Gallus gallus A0A8V0XW03 t-SNARE coiled-coil homology domain-containing protein

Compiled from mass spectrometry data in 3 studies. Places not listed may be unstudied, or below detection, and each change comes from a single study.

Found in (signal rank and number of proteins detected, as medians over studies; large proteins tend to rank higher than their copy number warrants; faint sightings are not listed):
- brain; no. 1700 of 6300 (1 study)
- DT40 cells; no. 2000 of 4100 (1 study)
- liver; no. 2500 of 5300 (1 study)